## srsf3b – Serine and arginine-rich-splicing factor 3b in Danio rerio [A5WWG4]

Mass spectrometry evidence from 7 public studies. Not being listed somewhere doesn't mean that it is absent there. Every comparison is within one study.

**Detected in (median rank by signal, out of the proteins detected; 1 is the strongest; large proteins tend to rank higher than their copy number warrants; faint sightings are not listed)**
* endothelial cells [#210 of 2000 (1 study)]
* PAC2 cells [#760 of 6400 (1 study)]
* larva [#370 of 1300 (1 study)]
* tectum and habenula [#400 of 720 (1 study)]
* atrium [#1400 of 5300 (1 study)]
* ventricle [#1400 of 5000 (1 study)]
* larval trunk [#1700 of 6800 (1 study)]
* eye [#1500 of 2700 (1 study)]